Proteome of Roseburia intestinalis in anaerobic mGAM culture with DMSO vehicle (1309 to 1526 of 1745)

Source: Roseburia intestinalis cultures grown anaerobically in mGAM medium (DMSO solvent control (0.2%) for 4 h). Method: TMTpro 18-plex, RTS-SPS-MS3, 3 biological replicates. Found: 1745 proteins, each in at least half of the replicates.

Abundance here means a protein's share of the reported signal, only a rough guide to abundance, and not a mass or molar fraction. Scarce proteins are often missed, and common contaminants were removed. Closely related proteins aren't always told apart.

| Rank | Gene name | Protein | Amount (ppm) |
| --- | --- | --- | --- |
| 1309 | hisA | 5-proFAR isomerase | 110 |
| 1310 | ROSINTL182_06837 | Uncharacterized protein | 110 |
| 1311 | ROSINTL182_09371 | Glycosyl hydrolase, family 31 | 110 |
| 1312 | rpsU | 30S ribosomal protein S21 | 110 |
| 1313 | truB | tRNA pseudouridine synthase B | 110 |
| 1314 | ROSINTL182_05500 | Uncharacterized protein | 110 |
| 1315 | ROSINTL182_08175 | TrpR family protein YerC/YecD | 110 |
| 1316 | ispE | 4-diphosphocytidyl-2-C-methyl-D-erythritol kinase | 110 |
| 1317 | dnaG | DNA primase | 110 |
| 1318 | rlmN | 23S rRNA m2A2503 methyltransferase | 110 |
| 1319 | ROSINTL182_09123 | Uncharacterized protein | 110 |
| 1320 | ROSINTL182_08200 | Stage 0 sporulation protein A homolog | 100 |
| 1321 | ROSINTL182_09388 | Uncharacterized protein | 100 |
| 1322 | dxs | 1-deoxy-D-xylulose-5-phosphate synthase | 100 |
| 1323 | smpB | SsrA-binding protein | 100 |
| 1324 | ROSINTL182_06094 | Dynamin_N domain-containing protein | 100 |
| 1325 | ROSINTL182_08857 | PHP domain protein | 100 |
| 1326 | ROSINTL182_07422 | RexA-like protein | 100 |
| 1327 | dnaX | DNA polymerase III subunit gamma/tau | 100 |
| 1328 | ROSINTL182_06251 | ABC transporter, ATP-binding protein | 100 |
| 1329 | ROSINTL182_06066 | Lipid kinase, YegS/Rv2252/BmrU family | 100 |
| 1330 | araR | Arabinose metabolism transcriptional repressor | 100 |
| 1331 | ROSINTL182_05072 | Acyl-ACP thioesterase | 100 |
| 1332 | ROSINTL182_06545 | ABC transporter, ATP-binding protein | 99 |
| 1333 | ROSINTL182_08742 | YbaK/proline--tRNA ligase associated domain protein | 99 |
| 1334 | ROSINTL182_09659 | AAA_23 domain-containing protein | 99 |
| 1335 | ROSINTL182_05055 | Tim44 domain-containing protein | 98 |
| 1336 | cobD | Cobalamin biosynthesis protein CobD | 98 |
| 1337 | hisG | ATP phosphoribosyltransferase | 98 |
| 1338 | ROSINTL182_06284 | Transcriptional regulator, LacI family | 98 |
| 1339 | ROSINTL182_09445 | DUF4368 domain-containing protein | 98 |
| 1340 | ROSINTL182_07244 | WbqC-like protein | 96 |
| 1341 | ROSINTL182_05278 | BsuBI/PstI restriction endonuclease domain protein | 96 |
| 1342 | ROSINTL182_05163 | Transcriptional regulator, MarR family | 96 |
| 1343 | ROSINTL182_05676 | Tetratricopeptide repeat protein | 96 |
| 1344 | ROSINTL182_08187 | Uncharacterized protein | 96 |
| 1345 | aroB | 3-dehydroquinate synthase | 96 |
| 1346 | ROSINTL182_05768 | Glycosyltransferase, family 8 | 96 |
| 1347 | ROSINTL182_06896 | Transporter, small conductance mechanosensitive ion channel MscS family protein | 95 |
| 1348 | ROSINTL182_06311 | Cadherin-like domain-containing protein | 95 |
| 1349 | queH | Epoxyqueuosine reductase QueH | 95 |
| 1350 | ROSINTL182_08347 | ABC transporter, ATP-binding protein | 94 |
| 1351 | ROSINTL182_05207 | Uncharacterized protein | 94 |
| 1352 | ROSINTL182_06745 | Uncharacterized protein | 94 |
| 1353 | ROSINTL182_08403 | Heme chaperone HemW | 94 |
| 1354 | ROSINTL182_05636 | Beta-galactosidase | 94 |
| 1355 | ROSINTL182_07361 | YceG-like family protein | 94 |
| 1356 | ROSINTL182_05966 | Uncharacterized protein | 94 |
| 1357 | ROSINTL182_07516 | ATPase P | 93 |
| 1358 | ROSINTL182_06294 | Acetyltransferase, GNAT family | 92 |
| 1359 | ROSINTL182_09276 | Uncharacterized protein | 92 |
| 1360 | coaD | Phosphopantetheine adenylyltransferase | 92 |
| 1361 | prfB | Peptide chain release factor 2 | 91 |
| 1362 | mfd | Transcription-repair-coupling factor | 91 |
| 1363 | ROSINTL182_08087 | Phospholipase D domain protein | 91 |
| 1364 | ROSINTL182_06682 | AAA_23 domain-containing protein | 91 |
| 1365 | ROSINTL182_08841 | DNA-directed DNA polymerase | 91 |
| 1366 | ROSINTL182_05608 | Flagellin | 90 |
| 1367 | ROSINTL182_09734 | N(1)-alpha-phosphoribosyltransferase | 90 |
| 1368 | hisB | Imidazoleglycerol-phosphate dehydratase | 89 |
| 1369 | ROSINTL182_05293 | IS66 family element, transposase | 89 |
| 1370 | ROSINTL182_09116 | Stage 0 sporulation protein A homolog | 89 |
| 1371 | ROSINTL182_08747 | DUF218 domain-containing protein | 89 |
| 1372 | ROSINTL182_08098 | Flavin_Reduct domain-containing protein | 89 |
| 1373 | sulP | Sulfate permease | 88 |
| 1374 | recJ | Single-stranded-DNA-specific exonuclease RecJ | 88 |
| 1375 | ROSINTL182_05638 | Glycosyl hydrolase family 35 | 88 |
| 1376 | cobJ | Precorrin-3B C(17)-methyltransferase | 87 |
| 1377 | flgC | Flagellar basal-body rod protein FlgC | 87 |
| 1378 | ROSINTL182_07487 | Protease, ATP dependent, HslV-like | 87 |
| 1379 | ROSINTL182_05677 | Acetyltransferase, GNAT family | 87 |
| 1380 | ROSINTL182_08103 | Transcriptional regulator, TetR family | 86 |
| 1381 | ROSINTL182_06318 | Bacterial group 3 Ig-like protein | 86 |
| 1382 | ROSINTL182_09566 | Beta-lactamase | 85 |
| 1383 | ROSINTL182_08668 | YARHG domain-containing protein | 85 |
| 1384 | ROSINTL182_05468 | ATP-binding protein | 85 |
| 1385 | ROSINTL182_09036 | Uncharacterized protein | 84 |
| 1386 | ROSINTL182_07497 | Bacterial Ig-like domain-containing protein | 84 |
| 1387 | ROSINTL182_07527 | Leucine-rich repeat domain-containing protein | 84 |
| 1388 | ROSINTL182_05533 | ATP synthase, subunit C | 84 |
| 1389 | ROSINTL182_05512 | AIR synthase | 84 |
| 1390 | ROSINTL182_05730 | FCD domain protein | 84 |
| 1391 | ROSINTL182_07164 | Efflux ABC transporter, permease protein | 84 |
| 1392 | ROSINTL182_06727 | TRAP transporter solute receptor, DctP family | 83 |
| 1393 | ROSINTL182_06638 | ABC transporter, ATP-binding protein | 83 |
| 1394 | ROSINTL182_06810 | DUF4364 domain-containing protein | 82 |
| 1395 | ROSINTL182_08260 | RND related barrel-sandwich hybrid domain-containing protein | 82 |
| 1396 | radA | DNA repair protein RadA | 81 |
| 1397 | ROSINTL182_08663 | DNA topoisomerase | 81 |
| 1398 | ROSINTL182_05905 | Glycosyl hydrolase, family 88 | 81 |
| 1399 | ROSINTL182_08043 | HPr domain-containing protein | 81 |
| 1400 | ROSINTL182_08325 | GerMN domain-containing protein | 80 |
| 1401 | ROSINTL182_07892 | Polysaccharide deacetylase | 80 |
| 1402 | ROSINTL182_08870 | MmcQ/YjbR family DNA-binding protein | 79 |
| 1403 | ROSINTL182_06324 | Putative replicative DNA helicase | 79 |
| 1404 | ROSINTL182_05384 | Guanine deaminase | 78 |
| 1405 | ROSINTL182_05531 | V-type ATP synthase subunit I | 78 |
| 1406 | ROSINTL182_05198 | ATPase_AAA_core domain-containing protein | 78 |
| 1407 | ROSINTL182_08240 | Flavoprotein family protein | 78 |
| 1408 | ROSINTL182_08017 | Putative L-ribulose-5-phosphate 4-epimerase | 78 |
| 1409 | ROSINTL182_08576 | VWA-like domain-containing protein | 77 |
| 1410 | ROSINTL182_09046 | ABC transporter, ATP-binding protein | 77 |
| 1411 | ROSINTL182_09281 | Stage 0 sporulation protein A homolog | 76 |
| 1412 | ROSINTL182_09055 | Divergent AAA domain protein | 76 |
| 1413 | ROSINTL182_08267 | Cytidylate kinase | 76 |
| 1414 | ROSINTL182_08236 | HDIG domain protein | 76 |
| 1415 | ROSINTL182_08658 | Spore protein YkvP/CgeB glycosyl transferase-like domain-containing protein | 76 |
| 1416 | ROSINTL182_08140 | ABC transporter substrate-binding protein | 76 |
| 1417 | ROSINTL182_08304 | von Willebrand factor type A domain protein | 76 |
| 1418 | fliE | Flagellar hook-basal body complex protein FliE | 76 |
| 1419 | ROSINTL182_06798 | Glycosyl hydrolase family 3 N-terminal domain protein | 76 |
| 1420 | ROSINTL182_08442 | Uncharacterized protein | 75 |
| 1421 | ROSINTL182_08042 | DEAD2 domain protein | 75 |
| 1422 | ROSINTL182_05662 | Beta-galactosidase | 75 |
| 1423 | ROSINTL182_09272 | Uncharacterized protein | 75 |
| 1424 | ROSINTL182_07600 | ABC transporter, solute-binding protein | 75 |
| 1425 | ROSINTL182_06128 | Efflux ABC transporter, permease protein | 74 |
| 1426 | ROSINTL182_06112 | ATP/GTP-binding protein | 73 |
| 1427 | ptbA | PTS system, glucose subfamily, IIA component | 73 |
| 1428 | ROSINTL182_06500 | Transcriptional regulator, LacI family | 73 |
| 1429 | ROSINTL182_08849 | Haloacid dehalogenase-like hydrolase | 72 |
| 1430 | ROSINTL182_08921 | Histidine kinase | 72 |
| 1431 | ROSINTL182_05002 | GAPS4 PD-(D/E)XK nuclease domain-containing protein | 71 |
| 1432 | ROSINTL182_05883 | SAF domain protein | 71 |
| 1433 | ROSINTL182_05959 | Hydrolase, HD family | 71 |
| 1434 | ROSINTL182_09387 | Stage 0 sporulation protein A homolog | 71 |
| 1435 | flgK | Flagellar hook-associated protein 1 | 70 |
| 1436 | ROSINTL182_05999 | Penicillin-binding protein, transpeptidase domain protein | 70 |
| 1437 | ROSINTL182_05205 | tRNA-dihydrouridine synthase | 69 |
| 1438 | ROSINTL182_06916 | Transcriptional regulator, Fur family | 69 |
| 1439 | ROSINTL182_07414 | DNA helicase | 69 |
| 1440 | ROSINTL182_08190 | ABC transporter, solute-binding protein | 69 |
| 1441 | ROSINTL182_05074 | YigZ family protein | 69 |
| 1442 | ROSINTL182_08273 | Site-specific recombinase, phage integrase family | 69 |
| 1443 | ROSINTL182_05657 | Transposase IS4-like domain-containing protein | 69 |
| 1444 | ROSINTL182_06091 | Uncharacterized protein | 68 |
| 1445 | ROSINTL182_06828 | LprI domain-containing protein | 68 |
| 1446 | thiE | Thiamine-phosphate synthase | 68 |
| 1447 | ROSINTL182_06505 | Uncharacterized protein | 68 |
| 1448 | ROSINTL182_05097 | Putative phage tail component domain protein | 68 |
| 1449 | ROSINTL182_05428 | HEPN_RiboL-PSP domain-containing protein | 68 |
| 1450 | ung | Uracil-DNA glycosylase | 67 |
| 1451 | ROSINTL182_08373 | Linear amide C-N hydrolase, choloylglycine hydrolase family protein | 67 |
| 1452 | ROSINTL182_08217 | Tetratricopeptide repeat protein | 67 |
| 1453 | ROSINTL182_08327 | Histidine kinase | 67 |
| 1454 | ROSINTL182_08506 | Uncharacterized protein | 67 |
| 1455 | ROSINTL182_06224 | Transcriptional regulator, AsnC family | 67 |
| 1456 | ROSINTL182_06095 | Right handed beta helix domain-containing protein | 66 |
| 1457 | ROSINTL182_08334 | Acetyltransferase, GNAT family | 66 |
| 1458 | ROSINTL182_08772 | DNA-binding helix-turn-helix protein | 66 |
| 1459 | ROSINTL182_06746 | Uncharacterized protein | 66 |
| 1460 | ROSINTL182_05599 | Uncharacterized protein | 65 |
| 1461 | ROSINTL182_09376 | ATP-binding protein | 65 |
| 1462 | ROSINTL182_07254 | MAF_flag10 domain-containing protein | 65 |
| 1463 | ROSINTL182_06447 | Putative molybdopterin-guanine dinucleotide biosynthesis protein A | 65 |
| 1464 | ROSINTL182_08515 | Putative translation elongation factor G | 64 |
| 1465 | ROSINTL182_08208 | Inositol-1-monophosphatase | 64 |
| 1466 | ROSINTL182_07636 | Uncharacterized protein | 64 |
| 1467 | ROSINTL182_07454 | DUF4393 domain-containing protein | 64 |
| 1468 | ROSINTL182_08184 | Beta-galactosidase | 63 |
| 1469 | ROSINTL182_06954 | Stage 0 sporulation protein A homolog | 63 |
| 1470 | ROSINTL182_07740 | Aminotransferase | 63 |
| 1471 | tilS | tRNA(Ile)-lysidine synthase | 63 |
| 1472 | ROSINTL182_09351 | AIM24 family protein | 63 |
| 1473 | ROSINTL182_05971 | Nucleotidyltransferase family protein | 63 |
| 1474 | ROSINTL182_07052 | Beta propeller domain protein | 63 |
| 1475 | ROSINTL182_06312 | Radical SAM domain protein | 63 |
| 1476 | ROSINTL182_06235 | Ribbon-helix-helix protein, CopG family | 63 |
| 1477 | gltS | Sodium/glutamate symporter | 63 |
| 1478 | ROSINTL182_06619 | Mannitol dehydrogenase rossman domain protein | 62 |
| 1479 | cmk | Cytidylate kinase | 62 |
| 1480 | sepF | Cell division protein SepF | 62 |
| 1481 | ROSINTL182_05802 | ABC transporter, permease protein | 62 |
| 1482 | ROSINTL182_09610 | Stage 0 sporulation protein A homolog | 62 |
| 1483 | ROSINTL182_08120 | 4Fe-4S binding domain protein | 62 |
| 1484 | fsa | Probable transaldolase | 62 |
| 1485 | ROSINTL182_05470 | Glycosyl hydrolase, family 1 | 61 |
| 1486 | ROSINTL182_05921 | HTH domain protein | 61 |
| 1487 | ROSINTL182_09414 | MATE efflux family protein | 60 |
| 1488 | ROSINTL182_08384 | Putative methionine--tRNA ligase, beta subunit | 60 |
| 1489 | ROSINTL182_05281 | Amidohydrolase family protein | 60 |
| 1490 | thiH | Thiazole biosynthesis protein ThiH | 60 |
| 1491 | mnmA | tRNA-specific 2-thiouridylase MnmA | 59 |
| 1492 | ROSINTL182_06317 | Pesticidal crystal protein Cry22Aa Ig-like domain-containing protein | 59 |
| 1493 | leuD | 3-isopropylmalate dehydratase small subunit | 59 |
| 1494 | ROSINTL182_05270 | 5'-nucleotidase, C-terminal domain protein | 58 |
| 1495 | ROSINTL182_08448 | Putative bacteriocin export ABC transporter, lactococcin 972 group | 58 |
| 1496 | ROSINTL182_05596 | DUF3880 domain-containing protein | 57 |
| 1497 | ROSINTL182_06936 | UDG domain-containing protein | 57 |
| 1498 | ROSINTL182_09052 | Transcriptional regulator, GntR family | 57 |
| 1499 | ROSINTL182_06514 | NAD dependent epimerase/dehydratase family protein | 57 |
| 1500 | ROSINTL182_07822 | Putative glycogen debranching enzyme GlgX | 56 |
| 1501 | ROSINTL182_05041 | Cell Wall Hydrolase | 56 |
| 1502 | ROSINTL182_07960 | Citrate synthase | 56 |
| 1503 | ROSINTL182_05595 | Flagellar capping protein | 56 |
| 1504 | ROSINTL182_05722 | Transcriptional regulator, AraC family | 55 |
| 1505 | ROSINTL182_08837 | 1-deoxy-D-xylulose-5-phosphate reductoisomerase | 55 |
| 1506 | ROSINTL182_06526 | Glycosyltransferase, group 2 family protein | 55 |
| 1507 | ROSINTL182_06121 | Bacterial stress protein | 54 |
| 1508 | ROSINTL182_07010 | Glycerol-3-phosphate responsive antiterminator | 54 |
| 1509 | ROSINTL182_09373 | ABC transporter, ATP-binding protein | 54 |
| 1510 | ROSINTL182_08076 | SGNH_hydro domain-containing protein | 54 |
| 1511 | ROSINTL182_06212 | Diguanylate cyclase (GGDEF) domain protein | 53 |
| 1512 | ROSINTL182_08406 | GLUG domain-containing protein | 53 |
| 1513 | ROSINTL182_08110 | BIG2 domain-containing protein | 53 |
| 1514 | ROSINTL182_06554 | Glycosyltransferase, group 2 family protein | 53 |
| 1515 | ROSINTL182_08143 | Glycosyltransferase family 36 | 52 |
| 1516 | ROSINTL182_06710 | Uncharacterized protein | 52 |
| 1517 | ROSINTL182_05223 | Putative bacteriocin export ABC transporter, lactococcin 972 group | 52 |
| 1518 | ROSINTL182_08931 | Uncharacterized protein | 52 |
| 1519 | ROSINTL182_09386 | Sensor histidine kinase NatK-like C-terminal domain-containing protein | 52 |
| 1520 | ROSINTL182_08843 | Chorismate mutase domain-containing protein | 51 |
| 1521 | ROSINTL182_07596 | 2Fe-2S iron-sulfur cluster binding domain protein | 51 |
| 1522 | ROSINTL182_06474 | ABC transporter, substrate-binding protein, aliphatic sulfonates family | 51 |
| 1523 | ROSINTL182_05652 | Glycosyl hydrolase, family 88 | 51 |
| 1524 | ROSINTL182_07118 | ABC transporter, ATP-binding protein | 51 |
| 1525 | ROSINTL182_06444 | Serine-type D-Ala-D-Ala carboxypeptidase | 51 |
| 1526 | ROSINTL182_07320 | PdaC domain-containing protein | 50 |